Dmel\CG3335 RRM domain-containing protein in Drosophila melanogaster [Q9VT19]

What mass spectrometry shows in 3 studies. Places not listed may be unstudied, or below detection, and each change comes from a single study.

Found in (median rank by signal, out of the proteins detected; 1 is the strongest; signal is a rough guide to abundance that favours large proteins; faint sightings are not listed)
- S2R+ cells: rank 2900 of 4200 (1 study)
- prepupa: rank 4500 of 6900 (1 study)

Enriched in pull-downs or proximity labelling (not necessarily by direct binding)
- UV crosslinked vs non-crosslinked [oligo-dT polyA+ RNA pull-downs from Drosophila S2 cells]: 15x (n=3)
- formaldehyde crosslinked vs non-crosslinked [oligo-dT polyA+ RNA pull-downs from Drosophila S2 cells]: 11x (n=3)